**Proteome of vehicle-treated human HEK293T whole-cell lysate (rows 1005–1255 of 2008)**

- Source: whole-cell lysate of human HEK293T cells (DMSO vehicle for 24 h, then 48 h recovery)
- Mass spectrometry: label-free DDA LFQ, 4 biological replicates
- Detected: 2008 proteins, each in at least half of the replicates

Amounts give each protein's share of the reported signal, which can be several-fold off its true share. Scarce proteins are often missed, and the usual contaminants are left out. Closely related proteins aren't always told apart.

rank,gene,protein_name,share (ppm)
1005,BMS1,Ribosome biogenesis protein BMS1 homolog,85
1006,PSMD13,26S proteasome non-ATPase regulatory subunit 13,85
1007,SLC25A10,Mitochondrial dicarboxylate carrier,85
1008,ECI2,Enoyl-CoA delta isomerase 2,85
1009,ME2,"NAD-dependent malic enzyme, mitochondrial",84
1010,BLMH,Bleomycin hydrolase,84
1011,POLR2B,DNA-directed RNA polymerase II subunit RPB2,84
1012,FIP1L1,Pre-mRNA 3'-end-processing factor FIP1,83
1013,SCAMP3,Secretory carrier-associated membrane protein 3,82
1014,PCK2,"Phosphoenolpyruvate carboxykinase [GTP], mitochondrial",82
1015,DBNL,Drebrin-like protein,82
1016,POLR2A,DNA-directed RNA polymerase II subunit RPB1,82
1017,CELF1,CUGBP Elav-like family member 1,82
1018,SLC25A24,Mitochondrial adenyl nucleotide antiporter SLC25A24,82
1019,HCCS,Holocytochrome c-type synthase,82
1020,NUP210,Nuclear pore membrane glycoprotein 210,81
1021,CHCHD3,MICOS complex subunit MIC19,81
1022,SNX2,Sorting nexin-2,81
1023,TST,Thiosulfate sulfurtransferase,81
1024,UBE2M,NEDD8-conjugating enzyme Ubc12,81
1025,ARPC2,Actin-related protein 2/3 complex subunit 2,81
1026,TXNDC12,Thioredoxin domain-containing protein 12,81
1027,MOGS,Mannosyl-oligosaccharide glucosidase,80
1028,DNM2,Dynamin-2,80
1029,MARCKS,Myristoylated alanine-rich C-kinase substrate,80
1030,CBX1,Chromobox protein homolog 1,80
1031,SRP9,Signal recognition particle 9 kDa protein,79
1032,BRD2,Bromodomain-containing protein 2,79
1033,YLPM1,YLP motif-containing protein 1,79
1034,LARP1,La-related protein 1,79
1035,GSR,"Glutathione reductase, mitochondrial",79
1036,HSPA4L,Heat shock 70 kDa protein 4L,79
1037,SNU13,NHP2-like protein 1,78
1038,NDUFS8,"NADH dehydrogenase [ubiquinone] iron-sulfur protein 8, mitochondrial",78
1039,CAT,Catalase,78
1040,PFN2,Profilin-2,78
1041,ELOB,Elongin-B,78
1042,NDUFA8,NADH dehydrogenase [ubiquinone] 1 alpha subcomplex subunit 8,78
1043,CPSF6,Cleavage and polyadenylation specificity factor subunit 6,78
1044,PFKM,"ATP-dependent 6-phosphofructokinase, muscle type",78
1045,COX5B,"Cytochrome c oxidase subunit 5B, mitochondrial",78
1046,BLVRB,Flavin reductase (NADPH),78
1047,RPA3,Replication protein A 14 kDa subunit,77
1048,WDR77,Methylosome protein WDR77,77
1049,RRP1,Ribosomal RNA processing protein 1 homolog A,77
1050,VPS35,Vacuolar protein sorting-associated protein 35,76
1051,SDF2L1,Stromal cell-derived factor 2-like protein 1,76
1052,ZNF207,BUB3-interacting and GLEBS motif-containing protein ZNF207,76
1053,PTCD3,Small ribosomal subunit protein mS39,76
1054,CDK2,Cyclin-dependent kinase 2,76
1055,PFKP,"ATP-dependent 6-phosphofructokinase, platelet type",76
1056,TIMM50,Mitochondrial import inner membrane translocase subunit TIM50,75
1057,LAMTOR3,Ragulator complex protein LAMTOR3,75
1058,UBE2N/UBE2NL,Ubiquitin-conjugating enzyme E2 N,75
1059,SSR1,Translocon-associated protein subunit alpha,75
1060,ZMPSTE24,CAAX prenyl protease 1 homolog,75
1061,UGGT1,UDP-glucose:glycoprotein glucosyltransferase 1,75
1062,DYNC1I2,Cytoplasmic dynein 1 intermediate chain 2,75
1063,PNPT1,"Polyribonucleotide nucleotidyltransferase 1, mitochondrial",74
1064,PPAT,Amidophosphoribosyltransferase,74
1065,MAZ,Myc-associated zinc finger protein,74
1066,PWP2,Periodic tryptophan protein 2 homolog,74
1067,PPAN,Suppressor of SWI4 1 homolog,74
1068,CORO1B,Coronin-1B,74
1069,HMGA2,High mobility group protein HMGI-C,74
1070,CCDC86,Coiled-coil domain-containing protein 86,74
1071,DDX50,ATP-dependent RNA helicase DDX50,74
1072,CKAP5,Cytoskeleton-associated protein 5,74
1073,SRP54,Signal recognition particle subunit SRP54,74
1074,SEPHS1,"Selenide, water dikinase 1",74
1075,RDX,Radixin,73
1076,CFL2,Cofilin-2,73
1077,HEATR1,HEAT repeat-containing protein 1,73
1078,COPS2,COP9 signalosome complex subunit 2,72
1079,EIF3M,Eukaryotic translation initiation factor 3 subunit M,72
1080,MRPS22,Small ribosomal subunit protein mS22,72
1081,SUGT1,Protein SGT1 homolog,72
1082,JUP,Junction plakoglobin,72
1083,RRP15,RRP15-like protein,72
1084,AKR1A1,Aldo-keto reductase family 1 member A1,72
1085,PCNP,PEST proteolytic signal-containing nuclear protein,72
1086,DDX56,Probable ATP-dependent RNA helicase DDX56,72
1087,DNAJA3,"DnaJ homolog subfamily A member 3, mitochondrial",72
1088,TMED2,Transmembrane emp24 domain-containing protein 2,72
1089,TUBB6,Tubulin beta-6 chain,71
1090,GNB1,Guanine nucleotide-binding protein G(I)/G(S)/G(T) subunit beta-1,71
1091,RRP9,U3 small nucleolar RNA-interacting protein 2,71
1092,RCN2,Reticulocalbin-2,71
1093,HTATSF1,17S U2 SnRNP complex component HTATSF1,71
1094,DNAJB11,DnaJ homolog subfamily B member 11,71
1095,GET3,ATPase GET3,71
1096,MCTS1,Malignant T-cell-amplified sequence 1,71
1097,RRBP1,Ribosome-binding protein 1,70
1098,DRG1,Developmentally-regulated GTP-binding protein 1,70
1099,CLPP,"ATP-dependent Clp protease proteolytic subunit, mitochondrial",70
1100,OGDH,2-oxoglutarate dehydrogenase complex component E1,70
1101,NEFM,Neurofilament medium polypeptide,70
1102,TOR1AIP1,Torsin-1A-interacting protein 1,70
1103,CUL1,Cullin-1,69
1104,DDX24,ATP-dependent RNA helicase DDX24,69
1105,RNF2,E3 ubiquitin-protein ligase RING2,69
1106,EIF2A,Eukaryotic translation initiation factor 2A,69
1107,PRRC2A,Protein PRRC2A,69
1108,DNAJB1,DnaJ homolog subfamily B member 1,69
1109,TACO1,Translational activator of cytochrome c oxidase 1,69
1110,PELP1,"Proline-, glutamic acid- and leucine-rich protein 1",69
1111,SURF4,Surfeit locus protein 4,69
1112,IDH3G,"Isocitrate dehydrogenase [NAD] subunit gamma, mitochondrial",69
1113,AKR7A2,Aflatoxin B1 aldehyde reductase member 2,69
1114,RPL26L1,Ribosomal protein uL24-like,68
1115,ITGB1,Integrin beta-1,68
1116,CTNNA1,Catenin alpha-1,68
1117,MRPS5,Small ribosomal subunit protein uS5m,68
1118,SLC7A5,Large neutral amino acids transporter small subunit 1,68
1119,PPP1CC,Serine/threonine-protein phosphatase PP1-gamma catalytic subunit,68
1120,WDR12,Ribosome biogenesis protein WDR12,68
1121,UCHL5,Ubiquitin carboxyl-terminal hydrolase isozyme L5,68
1122,METAP1,Methionine aminopeptidase 1,67
1123,EIF4G2,Eukaryotic translation initiation factor 4 gamma 2,67
1124,DTYMK,Thymidylate kinase,67
1125,GNAI2,Guanine nucleotide-binding protein G(i) subunit alpha-2,67
1126,RDH11,Retinol dehydrogenase 11,67
1127,PFDN2,Prefoldin subunit 2,67
1128,SEC61B,Protein transport protein Sec61 subunit beta,67
1129,NUP153,Nuclear pore complex protein Nup153,67
1130,WDR5,WD repeat-containing protein 5,67
1131,DENR,Density-regulated protein,66
1132,SEC63,Translocation protein SEC63 homolog,66
1133,DBI,Acyl-CoA-binding protein,66
1134,WDR36,WD repeat-containing protein 36,66
1135,SLTM,SAFB-like transcription modulator,66
1136,RBM10,RNA-binding protein 10,66
1137,HDAC2,Histone deacetylase 2,66
1138,ACOT13,Acyl-coenzyme A thioesterase 13,66
1139,SRPRB,Signal recognition particle receptor subunit beta,66
1140,TUBB4A,Tubulin beta-4A chain,65
1141,PHPT1,14 kDa phosphohistidine phosphatase,65
1142,NDUFS6,"NADH dehydrogenase [ubiquinone] iron-sulfur protein 6, mitochondrial",65
1143,NOMO1,BOS complex subunit NOMO1,65
1144,CTNND1,Catenin delta-1,65
1145,ELAC2,Zinc phosphodiesterase ELAC protein 2,65
1146,STUB1,E3 ubiquitin-protein ligase CHIP,65
1147,CMPK1,UMP-CMP kinase,65
1148,ABCD3,ATP-binding cassette sub-family D member 3,64
1149,ACP1,Low molecular weight phosphotyrosine protein phosphatase,64
1150,POLR1C,DNA-directed RNA polymerases I and III subunit RPAC1,64
1151,TUBA1C,Tubulin alpha-1C chain,64
1152,PHF6,PHD finger protein 6,64
1153,CSTF3,Cleavage stimulation factor subunit 3,64
1154,UTP4,U3 small nucleolar RNA-associated protein 4 homolog,64
1155,HMGN4,High mobility group nucleosome-binding domain-containing protein 4,64
1156,RAD50,DNA repair protein RAD50,64
1157,MRE11,Double-strand break repair protein MRE11,63
1158,EIF3J,Eukaryotic translation initiation factor 3 subunit J,63
1159,GRB2,Growth factor receptor-bound protein 2,63
1160,CTNNB1,Catenin beta-1,63
1161,SAMM50,Sorting and assembly machinery component 50 homolog,63
1162,RALA,Ras-related protein Ral-A,63
1163,SUCLA2,"Succinate--CoA ligase [ADP-forming] subunit beta, mitochondrial",63
1164,DNTTIP2,Deoxynucleotidyltransferase terminal-interacting protein 2,63
1165,ATP5MG,"ATP synthase F(0) complex subunit g, mitochondrial",63
1166,AMOT,Angiomotin,63
1167,CLTA,Clathrin light chain A,63
1168,XPNPEP1,Xaa-Pro aminopeptidase 1,63
1169,LSM4,U6 snRNA-associated Sm-like protein LSm4,63
1170,BOLA2,BolA-like protein 2,62
1171,PEPD,Xaa-Pro dipeptidase,62
1172,HLA-C,"HLA class I histocompatibility antigen, C alpha chain",62
1173,CIAPIN1,Anamorsin,62
1174,TOMM22,Mitochondrial import receptor subunit TOM22 homolog,62
1175,LAMP1,Lysosome-associated membrane glycoprotein 1,62
1176,MRPL3,Large ribosomal subunit protein uL3m,61
1177,MYO1C,Unconventional myosin-Ic,61
1178,GRWD1,Glutamate-rich WD repeat-containing protein 1,61
1179,PAFAH1B2,Platelet-activating factor acetylhydrolase IB subunit alpha2,61
1180,EMC10,ER membrane protein complex subunit 10,61
1181,LAMP2,Lysosome-associated membrane glycoprotein 2,60
1182,PDCD5,Programmed cell death protein 5,60
1183,NXF1,Nuclear RNA export factor 1,60
1184,SBDS,Ribosome maturation protein SBDS,60
1185,ALDH5A1,"Succinate-semialdehyde dehydrogenase, mitochondrial",60
1186,RPRD1A,Regulation of nuclear pre-mRNA domain-containing protein 1A,60
1187,PLEC,Plectin,60
1188,PGM2,Phosphopentomutase,59
1189,RBM17,Splicing factor 45,59
1190,TCEA1,Transcription elongation factor A protein 1,59
1191,DNMT1,DNA (cytosine-5)-methyltransferase 1,59
1192,DDX47,Probable ATP-dependent RNA helicase DDX47,59
1193,AARS2,"Alanine--tRNA ligase, mitochondrial",59
1194,CYB5A,Cytochrome b5,59
1195,NHERF1,Na(+)/H(+) exchange regulatory cofactor NHE-RF1,59
1196,DDX23,Probable ATP-dependent RNA helicase DDX23,59
1197,NEDD8,Ubiquitin-like protein NEDD8,59
1198,PPP5C,Serine/threonine-protein phosphatase 5,59
1199,BAG6,Large proline-rich protein BAG6,58
1200,SEC31A,Protein transport protein Sec31A,58
1201,MSH6,DNA mismatch repair protein Msh6,58
1202,TBCB,Tubulin-folding cofactor B,58
1203,ITPA,Inosine triphosphate pyrophosphatase,58
1204,UMPS,Uridine 5'-monophosphate synthase,58
1205,NAXE,NAD(P)H-hydrate epimerase,58
1206,DPM1,Dolichol-phosphate mannosyltransferase subunit 1,58
1207,UBE2L3,Ubiquitin-conjugating enzyme E2 L3,58
1208,FLNC,Filamin-C,58
1209,NSA2,Ribosome biogenesis protein NSA2 homolog,58
1210,GLRX5,"Glutaredoxin-related protein 5, mitochondrial",58
1211,MRPS35,Small ribosomal subunit protein mS35,58
1212,PTRH2,"Peptidyl-tRNA hydrolase 2, mitochondrial",58
1213,NDUFA10,"NADH dehydrogenase [ubiquinone] 1 alpha subcomplex subunit 10, mitochondrial",58
1214,SRP68,Signal recognition particle subunit SRP68,57
1215,TBL3,Transducin beta-like protein 3,57
1216,CPNE1,Copine-1,57
1217,AP2M1,AP-2 complex subunit mu,57
1218,SEC22B,Vesicle-trafficking protein SEC22b,57
1219,SAMHD1,Deoxynucleoside triphosphate triphosphohydrolase SAMHD1,57
1220,WDR46,WD repeat-containing protein 46,57
1221,GCDH,"Glutaryl-CoA dehydrogenase, mitochondrial",57
1222,TARS2,"Threonine--tRNA ligase, mitochondrial",57
1223,MRPS34,Small ribosomal subunit protein mS34,57
1224,NENF,Neudesin,57
1225,SEC23IP,SEC23-interacting protein,56
1226,SMN1,Survival motor neuron protein,56
1227,AK4,"Adenylate kinase 4, mitochondrial",56
1228,LARS2,"Leucine--tRNA ligase, mitochondrial",56
1229,FXR1,RNA-binding protein FXR1,56
1230,ZYX,Zyxin,56
1231,BRD4,Bromodomain-containing protein 4,56
1232,USP10,Ubiquitin carboxyl-terminal hydrolase 10,55
1233,NCLN,BOS complex subunit NCLN,55
1234,ADI1,Acireductone dioxygenase,55
1235,RAB6B,Ras-related protein Rab-6B,55
1236,ALDH6A1,"Methylmalonate-semialdehyde/malonate-semialdehyde dehydrogenase [acylating], mitochondrial",55
1237,AASDHPPT,L-aminoadipate-semialdehyde dehydrogenase-phosphopantetheinyl transferase,55
1238,HIBCH,"3-hydroxyisobutyryl-CoA hydrolase, mitochondrial",55
1239,VPS29,Vacuolar protein sorting-associated protein 29,54
1240,ATP5F1EP2/ATP5F1E,"ATP synthase subunit epsilon-like protein, mitochondrial",54
1241,GSS,Glutathione synthetase,54
1242,SART1,U4/U6.U5 tri-snRNP-associated protein 1,54
1243,ARPC1A,Actin-related protein 2/3 complex subunit 1A,54
1244,FDPS,Farnesyl pyrophosphate synthase,54
1245,YARS2,"Tyrosine--tRNA ligase, mitochondrial",54
1246,TPM1,Tropomyosin alpha-1 chain,54
1247,SMNDC1,Survival of motor neuron-related-splicing factor 30,54
1248,NTPCR,Cancer-related nucleoside-triphosphatase,54
1249,BCAT2,"Branched-chain-amino-acid aminotransferase, mitochondrial",53
1250,KRR1,KRR1 small subunit processome component homolog,53
1251,PPID,Peptidyl-prolyl cis-trans isomerase D,53
1252,CLPX,"ATP-dependent clpX-like chaperone, mitochondrial",53
1253,EXOSC3,Exosome complex component RRP40,53
1254,RTN4,Reticulon-4,53
1255,RAVER1,Ribonucleoprotein PTB-binding 1,53